== PP_2335, Citrate synthase, Pseudomonas putida ==

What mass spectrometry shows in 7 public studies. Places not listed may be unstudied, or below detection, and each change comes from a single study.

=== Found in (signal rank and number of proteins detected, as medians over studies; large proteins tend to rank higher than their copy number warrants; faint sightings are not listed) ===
- cultured cells	no. 370 of 1800 (7 studies, 190 to 620)

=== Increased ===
- Pseudomonas putida KT2440 wild-type strain cultures | acetate vs glucose as carbon source | 1.9× (n=3)
- Pseudomonas putida KT2440 engineered strain 2595 | 24 h vs 8 h in deepwell plates | 1.6× (n=3)
- Pseudomonas putida KT2440 engineered strain 2595 | 48 h vs 8 h in deepwell plates | 1.8× (n=3)
- Pseudomonas putida KT2440 engineered strain 2595 | 24 h vs 8 h in tubes | 2× (n=3)
- Pseudomonas putida KT2440 engineered strain 2595 | 48 h vs 8 h in tubes | 1.9× (n=3)

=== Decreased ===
- Pseudomonas putida KT2440 isoprenol-producing CRISPRi strains | CRISPRi of PP_0812, PP_0815 vs control strain | 2.1× (n=3)
- genome-reduced Pseudomonas putida KT2440 SEM1.4 cells grown on acetate minimal medium | acetate-evolved clone vs parental strain, both grown in 100 mM acetate | 2.2× (n=4)